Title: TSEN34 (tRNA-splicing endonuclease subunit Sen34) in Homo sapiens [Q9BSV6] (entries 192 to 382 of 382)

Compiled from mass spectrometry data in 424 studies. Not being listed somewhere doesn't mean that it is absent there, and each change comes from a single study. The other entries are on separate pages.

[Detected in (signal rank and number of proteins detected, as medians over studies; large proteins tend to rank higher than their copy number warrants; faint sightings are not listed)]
• induced pluripotent stem cells [no. 4400 of 7900 (9 studies, middle half 4100 to 4600)]
• IGROV1 cells [no. 3600 of 5200 (1 study)]
• BE(2)-C cells [no. 4300 of 7400 (1 study)]
• Jurkat cells [no. 4300 of 7500 (7 studies, 2500 to 4800)]
• SEM cells [no. 4500 of 8100 (1 study)]
• skin organoid epidermis [no. 4200 of 7100 (1 study)]
• umbilical vein endothelial cells [no. 4100 of 6500 (1 study)]
• iPSC-derived macrophages [no. 4800 of 9100 (1 study)]
• ovarian tumor [no. 4800 of 8900 (1 study)]
• brain [no. 4000 of 6300 (1 study)]
• SW620 cells [no. 4200 of 6800 (3 studies, 3400 to 4600)]
• patient-derived tumoroids [no. 4200 of 6600 (1 study)]
• tumor pericytes [no. 3800 of 5600 (1 study)]
• LS1034 cells [no. 4600 of 7900 (1 study)]
• MM.1S cells [no. 4300 of 6900 (4 studies, 3300 to 4400)]
• T-REx-293 cells [no. 4900 of 8900 (1 study)]
• Ewing sarcoma xenograft tumors (Homo sapiens with Mus musculus) [no. 3900 of 5600 (1 study)]
• GSC456 glioblastoma stem cells [no. 4300 of 7000 (1 study)]
• RC-K8 cells [no. 4600 of 7800 (1 study)]
• cholangiocytes [no. 4500 of 7500 (1 study)]
• Ishikawa cells [no. 4300 of 6800 (1 study)]
• H460 cells [no. 4200 of 6500 (1 study)]
• THP-1 macrophages (Homo sapiens with Vaccinia virus) [no. 4500 of 7200 (1 study)]
• cancer-associated fibroblasts [no. 4200 of 6400 (1 study)]
• HT-1080 cells [no. 4800 of 8200 (3 studies, 3200 to 5800)]
• gastric cancer cell lines [no. 4600 of 7500 (1 study)]
• KYSE-270 cells [no. 4900 of 8300 (1 study)]
• AsPC-1 cells [no. 4400 of 6700 (1 study)]
• brain endothelial cells [no. 5000 of 8500 (1 study)]
• TEX cells [no. 4500 of 6800 (1 study)]
• cultured breast cell line [no. 4500 of 6900 (1 study)]
• EBC-1 cells [no. 4600 of 7100 (1 study)]
• colorectal tumor [no. 4900 of 8000 (2 studies, 4200 to 5600)]
• foreskin fibroblasts [no. 5200 of 9000 (1 study)]
• pericytes [no. 4400 of 6500 (1 study)]
• giant cell tumor of bone cells [no. 4600 of 7000 (1 study)]
• Huh7 cells (Homo sapiens with SARS coronavirus) [no. 4500 of 6500 (1 study)]
• valve interstitial cells [no. 4800 of 7600 (1 study)]
• GP2d cells [no. 4600 of 6700 (1 study)]
• aortic endothelial cells [no. 5200 of 8600 (1 study)]
• lung endothelial cells [no. 5100 of 8500 (1 study)]
• pericytes (Homo sapiens with Human immunodeficiency virus 1 with Severe acute respiratory syndrome coronavirus 2) [no. 4500 of 6500 (1 study)]
• KM12C cells [no. 4600 of 6800 (1 study)]
• mesenchymal stem cells [no. 4900 of 7500 (1 study)]
• SK-MEL-2 cells [no. 4600 of 6600 (1 study)]
• fibroblasts [no. 4800 of 7300 (3 studies, 4300 to 4900)]
• pericytes (Homo sapiens with Severe acute respiratory syndrome coronavirus 2) [no. 4500 of 6500 (1 study)]
• kidney endothelial cells [no. 5200 of 8500 (1 study)]
• HMy2.C1R cells [no. 5000 of 7700 (1 study)]
• fibroblasts (Homo sapiens with Murine respirovirus) [no. 4900 of 7300 (1 study)]
• SU.86.86 cells [no. 5100 of 7900 (1 study)]
• 293T cells (Homo sapiens with Severe acute respiratory syndrome coronavirus 2) [no. 5000 of 7600 (1 study)]
• COR-L24 cells [no. 5300 of 8500 (1 study)]
• 293T cells [no. 5000 of 7600 (1 study)]
• osteosarcoma cells [no. 4900 of 7100 (1 study)]
• lung [no. 5700 of 9800 (2 studies, 4500 to 7000)]
• ARPE-19 cells [no. 5300 of 8300 (1 study)]
• Huh7 cells (Homo sapiens with Severe acute respiratory syndrome coronavirus 2) [no. 5100 of 7600 (1 study)]
• lentoid bodies [no. 5400 of 8700 (1 study)]
• WM239A cells [no. 4900 of 7200 (1 study)]
• endothelial colony forming cells [no. 5300 of 8300 (1 study)]
• SNU-C5 cells [no. 5200 of 8000 (1 study)]
• articular chondrocytes [no. 5000 of 7200 (1 study)]
• liver endothelial cells [no. 5500 of 8400 (1 study)]
• iPSC-derived retinal pigment epithelium [no. 5200 of 7600 (1 study)]
• SNU-C5 cells (Homo sapiens with Escherichia coli) [no. 5700 of 9100 (1 study)]
• TT cells [no. 5500 of 8100 (1 study)]
• iPSC-derived neural cells [no. 5600 of 8300 (1 study)]
• blood outgrowth endothelial cells [no. 5700 of 8300 (1 study)]
• mammary xenograft tumor (Homo sapiens with Mus musculus) [no. 5600 of 8100 (1 study)]
• embryoid bodies [no. 6300 of 9500 (1 study)]
• kidney tubular epithelial cells [no. 6300 of 9200 (1 study)]

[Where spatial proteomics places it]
• nucleus [NCI-H1568 cells, NCI-H1975 cells, NCI-H2009 cells, NCI-H727 cells]
• cytosol (UniProt gives nucleus and nucleolus) [HEK293 cells, CFBE41o- cells, A549 cells]
• nucleosol [HCC827 cells, MCF7 cells]

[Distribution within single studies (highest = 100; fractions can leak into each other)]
• HCC1937 cells 100, SUM185PE cells 83, MDA-MB-468 cells 71, MDA-MB-453 cells 70, down to MDA-MB-231 cells 55
• CAL-33 cells 100, SK-N-AS cells 69, HEK293T cells 69, Jurkat cells 41
• HLF cells 100, HLE cells 72, PH5CH hepatocytes 47, PLC/PRF/5 cells 45, down to SNU-387 cells 28
• BLM cells 100, A431 cells 75, NCI-H2030 cells 72, LPS141 cells 62, down to K562 cells 34
• Panc 10.05 cells 100, PANC-1 cells 31, MIA PaCa-2 cells 19, SW1990 cells 14, down to HPAC cells 9
• U2OS cells 100, RKO cells 75, MCF7 cells 71, LNCaP cells 42, down to HepG2 cells 7
• HLF cells 100, HLE cells 72, PH5CM-LTb1 cells 53, PH5CH cells 47, down to SNU-387 cells 28
• NIH:OVCAR-3 cells 100, A2780 cells 65, JHOC-5 cells 59, IGROV1 cells 34, down to ES-2 cells 18

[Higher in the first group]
• 22Rv1 prostate cancer cells vs benign RWPE-1 cells, both in MEM — human 22Rv1 prostate cancer cells vs human RWPE-1 benign prostate epithelial cells — 1.7-fold (n=3)
• triple-negative breast tumor vs matched adjacent non-tumor tissue — surgically resected breast tissue from patients with triple-negative breast cancer — 1.7-fold (n=9)
• MG132 vs DMSO in complete medium — human HEK293T cells — 1.9-fold (n=4)
• MG132 vs DMSO in cysteine-free medium — human HEK293T cells — 2.7-fold (n=4)
• MLN4924 vs DMSO in cysteine-free medium — human HEK293T cells — 1.8-fold (n=4)
• MG132 (from 2 h after infection) vs no MG132, in vaccinia virus infection at 12 h — human HFFF-TERT fibroblasts — 2.8-fold (n=3)
• 8 uM Bortezomib (4 h) vs untreated, senescent cells — human IMR90 lung fibroblasts — 1.5-fold (n=4)
• Ngn2-induced neurons (18 days) vs hiPSCs — human hiPSC-derived Ngn2-induced neurons vs human hiPSCs — 3.2-fold (n=2)
• day 2 vs day 0 of neuronal differentiation — H9 human embryonic stem cells differentiating into induced neurons by NGN2 induction — 1.3-fold (n=2)
• day 4 vs day 0 of neuronal differentiation — H9 human embryonic stem cells differentiating into induced neurons by NGN2 induction — 1.5-fold (n=2)
• day 6 vs day 0 of neuronal differentiation — H9 human embryonic stem cells differentiating into induced neurons by NGN2 induction — 2.1-fold (n=2)
• day 8 vs day 0 of neuronal differentiation — H9 human embryonic stem cells differentiating into induced neurons by NGN2 induction — 2.1-fold (n=2); this study has 2 more such comparisons
• iPSC-derived endothelial cells (day 21) vs undifferentiated iPSCs — human iPSC-derived endothelial cells vs human induced pluripotent stem cells — 2.3-fold (n=3)
• day 3 of neuronal differentiation vs undifferentiated iPSCs — human KOLF2.1J iPSCs differentiated into neurons in culture — 1.7-fold (n=5)
• chronic BRAF-inhibitor resistant vs parental, both DMSO-treated — human K029A melanoma cells — 1.5-fold (n=3)
• pitavastatin plus GGPP vs pitavastatin alone, in BRAF-inhibitor resistant cells — human K029A melanoma cells — 1.3-fold (n=3)
• LNCaP prostate cancer cells vs benign RWPE-1 cells, both in MEM — human LNCaP prostate cancer cells vs human RWPE-1 benign prostate epithelial cells — 1.8-fold (n=3)
• olaparib vs DMSO, both ARH3 knockout with 90 min H2O2 — chromatin fraction of human U2OS ARH3 knockout cells — 2.4-fold (n=4)

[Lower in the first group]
• 6 Gy irradiation (48 h) vs untreated, in PBRM1 knockout cells — human 1BR3-hTERT immortalized fibroblasts — 1.4-fold (n=2)
• gemcitabine (20 nM, 24 h) vs untreated — human A375 melanoma cells — 1.5-fold (n=3)
• tubercidin vs DMSO, SARS-CoV infected — human A549-ACE2 cells — 1.6-fold (n=4)
• prototypic OROV BeAn infection vs mock — brain organoids derived from human induced pluripotent stem cells — 2.1-fold (n=3)
• novel reassortant OROV infection vs mock — brain organoids derived from human induced pluripotent stem cells — 1.9-fold (n=3)
• differentiated cells vs stem cells — differentiated epithelial cells of human colon organoids grown in vitro vs stem cells of human colon organoids grown in vitro — 1.6-fold (n=3)
• FBL knockdown vs scrambled control, 96 h — cultured human cells — 1.3-fold (n=3)
• 14 days of differentiation (PBS) vs undifferentiated — human neural stem cells differentiated in culture for 14 days vs human neural stem cells in culture — 1.5-fold (n=3)
• rosiglitazone vs solvent control — adipocytes differentiated in culture from stromal vascular fraction cells of human subcutaneous adipose tissue — 2.2-fold (n=7)
• HSV-1 infection 36 h vs 0 h — human gingival fibroblasts cultured in vitro — 1.6-fold (n=3)
• HSV-1 infection 72 h vs 0 h — human gingival fibroblasts cultured in vitro — 1.7-fold (n=3)
• YRDC knockdown vs control knockdown, both in high threonine medium — human GSC456 glioblastoma stem cells — 1.4-fold (n=4)
• HA-tagged Orf9b expression vs mock, in TOM70 knockdown cells — human HEK293 cells grown on galactose medium — quantified only in KD mock (n=4)
• BI03058451 (1 µM, 24 h) vs DMSO — human HEK293 cells — 1.6-fold (n=3)
• cycloheximide (100 µg/ml, 24 h) vs DMSO — human HEK293 cells — 1.5-fold (n=3)
• CC-885 (1 µM, 24 h) vs DMSO — human HEK293 cells — 1.4-fold (n=3)
• COX6B1 knockout vs wild type — human HEK293 cells — 2-fold (n=3)
• chronic heat stress 39 °C for 4 days vs 37 °C, Hsp90α knockout — human HEK293T cells — 1.6-fold (n=3)
• chronic heat stress 39 °C for 4 days vs 37 °C, Hsp90β knockout — human HEK293T cells — 1.5-fold (n=3)
• DMAC1 knockout vs wild type — human HEK293T cells — 2.1-fold (n=3)
• 14 days on 2D polystyrene vs day 0 — CD34-positive hematopoietic stem cells from mobilized peripheral blood of healthy donors, expanded in vitro — 1.9-fold (n=4)
• 14 days on 3D PDMS scaffolds vs day 0 — CD34-positive hematopoietic stem cells from mobilized peripheral blood of healthy donors, expanded in vitro — 2-fold (n=4)
• vaccinia virus 8 h vs 18 h mock — human HFFF-TERT fibroblasts — 1.4-fold (n=3)
• vaccinia virus 12 h vs 18 h mock — human HFFF-TERT fibroblasts — 1.9-fold (n=3)
• vaccinia virus 18 h vs 18 h mock — human HFFF-TERT fibroblasts — 2.2-fold (n=3)
• MVA infection (12 h) vs mock-infected — human HFFF-TERT telomerase-immortalised foreskin fibroblasts — 1.9-fold (n=2)
• MVA infection (18 h) vs mock-infected — human HFFF-TERT telomerase-immortalised foreskin fibroblasts — 2.2-fold (n=2)
• MVA infection with cytosine arabinoside (18 h) vs mock-infected — human HFFF-TERT telomerase-immortalised foreskin fibroblasts — 2.1-fold (n=2)
• narciclasine (24 h) vs DMSO — human HMC3 microglial cells — 6.8-fold (n=3)
• Torin2 (24 h) vs DMSO — human HMC3 microglial cells — 2.8-fold (n=3)
• day 7 of neuronal induction vs undifferentiated iPSCs — human iPSC-derived cells carrying doxycycline-inducible NGN2, cultured feeder-free — 1.7-fold (n=3)
• day 7 of neuronal differentiation vs undifferentiated iPSCs — human KOLF2.1J iPSCs differentiated into neurons in culture — 1.5-fold (n=5)
• day 10 of neuronal differentiation vs undifferentiated iPSCs — human KOLF2.1J iPSCs differentiated into neurons in culture — 2.2-fold (n=5)
• day 14 of neuronal differentiation vs undifferentiated iPSCs — human KOLF2.1J iPSCs differentiated into neurons in culture — 2.2-fold (n=5)
• day 21 of neuronal differentiation vs undifferentiated iPSCs — human KOLF2.1J iPSCs differentiated into neurons in culture — 2.6-fold (n=5)
• day 28 of neuronal differentiation vs undifferentiated iPSCs — human KOLF2.1J iPSCs differentiated into neurons in culture — 3-fold (n=5)
• day 7 of differentiation vs day 0 iPSCs — human Ff-I01 iPSCs differentiated into hepatocyte-like cells in 2D culture — 1.6-fold (n=3)
• day 9 of differentiation vs day 0 iPSCs — human Ff-I01 iPSCs differentiated into hepatocyte-like cells in 2D culture — 1.8-fold (n=3)
• day 11 of differentiation vs day 0 iPSCs — human Ff-I01 iPSCs differentiated into hepatocyte-like cells in 2D culture — 1.9-fold (n=3)
• day 13 of differentiation vs day 0 iPSCs — human Ff-I01 iPSCs differentiated into hepatocyte-like cells in 2D culture — 2.4-fold (n=3); this study has 2 more such comparisons
• basal-out suspension culture vs Matrigel culture, both in differentiation medium for 6 days — human jejunal enteroids derived from adult stem cells — 3.4-fold (n=4)
• apical-out suspension culture vs Matrigel culture, both in differentiation medium for 6 days — human jejunal enteroids derived from adult stem cells — 13-fold (n=4)
• erdafitinib-resistant vs parental — human JMSU1 bladder cancer cells — 1.6-fold (n=3)
• pitavastatin (24 h) vs DMSO, in BRAF-inhibitor resistant cells — human K029A melanoma cells — 1.4-fold (n=3)
• pitavastatin (24 h) vs DMSO, in LacZ-expressing cells — chronically BRAF-inhibitor adapted human K029A melanoma cells — 1.3-fold (n=3)
• 10 nM R1881 vs ethanol vehicle — human LNCaP cells grown in charcoal-stripped serum medium — 1.5-fold (n=3)
• compound T (48 h) vs DMSO — human LNCaP cells — 1.6-fold (n=3)
• day 15 of differentiation vs day 0, wild type — human LUHMES cells differentiated towards neurons in culture — 2.4-fold (n=3)
• palbociclib (7 days) vs DMSO, in serum-containing medium — human MDA-MB-231 breast cancer cells — 1.7-fold (n=2)
• palbociclib (7 days) vs DMSO, serum-free medium for the last 24 h — human MDA-MB-231 breast cancer cells — 1.6-fold (n=3)
• radioresistant vs parental (radiosensitive) — human MDA-MB-231 triple-negative breast cancer cells — 2-fold (n=3)
• PMA (96 h) vs untreated — human MO3.13 oligodendroglial cell line — 1.6-fold (n=3)
• PMA vs untreated — human MO3.13 oligodendroglial cell line — 1.5-fold (n=3)
• IFN-γ (48 h) vs no IFN-γ, both with PTP4A1 siRNA — human NCI-H1944 lung adenocarcinoma cells — 1.3-fold (n=3)
• compound T (48 h) vs DMSO — human PC3 cells — 1.5-fold (n=3)
• diclofenac (6 h) vs untreated — primary human hepatocytes in culture — 2.7-fold (n=3)
• day 3 vs day 0 of neuronal induction, 2D culture — human ReNcell neural stem cells differentiated into neurons — 1.7-fold (n=2)
• day 8 vs day 0 of neuronal induction, 2D culture — human ReNcell neural stem cells differentiated into neurons — 2-fold (n=2)
• day 18 vs day 0 of neuronal induction, 2D culture — human ReNcell neural stem cells differentiated into neurons — 1.8-fold (n=2)
• day 3 vs day 0 of neuronal induction, 3D culture — human ReNcell neural stem cells differentiated into neurons — 1.6-fold (n=2)
• FT671 vs DMSO, undifferentiated — human SH-SY5Y neuroblastoma cells — 2.4-fold (n=3)
• retinoic acid in 10% FBS for 6 days vs undifferentiated — human SH-SY5Y neuroblastoma cells — 1.5-fold (n=3)
• retinoic acid then retinoic acid plus TPA in 10% FBS for 6 days vs undifferentiated — human SH-SY5Y neuroblastoma cells — 2-fold (n=3)
• SW620 vs SW480 cells — human SW620 colorectal adenocarcinoma cells vs human SW480 colorectal adenocarcinoma cells — 1.5-fold (n=3)
• temozolomide for 10 days vs untreated — human U251 glioblastoma cells under continuous temozolomide treatment — 1.5-fold (n=5)
• TA shRNA knockdown vs no knockdown, both with doxycycline for 9 days — human WaGa Merkel cell carcinoma cells — 2.2-fold (n=3)

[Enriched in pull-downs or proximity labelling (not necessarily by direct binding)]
• L444P GCase pull-down vs empty vector control — anti-FLAG pull-downs from human Flp-In T-REx HEK293 cells inducibly expressing V5-FLAG-tagged GCase or empty vector — 4-fold (n=2)
• AMP-Rlig1 pull-down vs bead control, menadione-treated cells — pull-downs with recombinant AMP-Rlig1 from lysates of human HEK293 Rlig1-knockout cells vs pull-downs with beads alone from lysates of human HEK293 Rlig1-knockout cells — 11-fold (n=3)
• K57A-Rlig1 pull-down vs bead control, menadione-treated cells — pull-downs with recombinant K57A-Rlig1 from lysates of human HEK293 Rlig1-knockout cells vs pull-downs with beads alone from lysates of human HEK293 Rlig1-knockout cells — 5.4-fold (n=3)
• TwinStrep-AMPK alpha1 pull-down vs vector control pull-down — Strep affinity pull-downs from human HEK293T cells — 6.5-fold (n=3)
• NEK5-BioID pull-down vs empty-vector BioID — streptavidin pull-downs of biotinylated proteins from human MCF-10A breast epithelial cells stably expressing BioID fusions — quantified only in NEK5-BioID (n=3)
• MAF long isoform-BioID2-HA pull-down vs myc-BioID2 alone — streptavidin pull-downs of biotinylated proteins from human MCF7 cells — 7.3-fold (n=2)
• SUMO2/3 pull-down vs IgG control pull-down, vehicle-treated — RIME chromatin pull-downs from human VCaP cells — quantified only in SUMO DMSO vehicle (n=3)

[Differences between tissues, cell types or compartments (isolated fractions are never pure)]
• nucleus vs cytosol, resting cells — Homo sapiens CD4+ T cells — 2.9-fold lower (n=3)
• membrane/organelle fraction vs cytosol, resting cells — Homo sapiens CD4+ T cells — 1.4-fold lower (n=3)
• nuclear fraction vs cytoplasmic fraction — Homo sapiens HEK293F cells — 3.1-fold higher (n=4)
• HLE cells vs PH5CH hepatocytes — Homo sapiens — 1.5-fold higher (n=3)
• HUVECs vs iPSCs — Homo sapiens — 2.4-fold higher (n=3)
• hiPS cells vs HEK293 cells, both carrying inducible KRAB-dCas9 — Homo sapiens — 2.8-fold lower (n=3)
• 100,000 g pellet vs 10,000 g pellet — extracellular vesicles from conditioned medium of human Jurkat cells — quantified only in 100K pellet (n=3)
• KURAMOCHI vs NIHOVCAR3 cells — Homo sapiens — 4.7-fold lower (n=6)
• nucleus vs cytosol — human neural stem cells — 1.5-fold lower (n=4)
• hSYN1::dTomato+ neurons vs SOX2::EGFP+ progenitors at day 40 — Homo sapiens — 2-fold lower (n=3)
• hSYN1::dTomato+ neurons vs SOX2::EGFP+ progenitors at day 60 — Homo sapiens — 1.5-fold lower (n=3)
• RKO cells vs iPSCs — Homo sapiens — 2.5-fold higher (n=3)

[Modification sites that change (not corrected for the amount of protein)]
• K123 acetylation (Q9BSV6): KANSL2 knockout vs wild type — human JJN3 multiple myeloma cells — 1.4-fold higher (n=4)
• S136 phosphorylation (Q9BSV6): carboplatin vs untreated, control siRNA — human 59M ovarian cancer cells — 2.9-fold higher (n=4)
• S136 phosphorylation (Q9BSV6): 10% serum (10 min) vs untreated — human ML-1 cells — 2.5-fold lower (n=4)
• S136 phosphorylation (Q9BSV6): cisplatin for 24 h vs untreated, V5 control cells — human OVCAR5 ovarian cancer cells — 2.4-fold higher (n=4)
• S136 phosphorylation (Q9BSV6): cisplatin for 24 h vs untreated, V5-CT45 cells — human OVCAR5 ovarian cancer cells — 2.3-fold higher (n=4)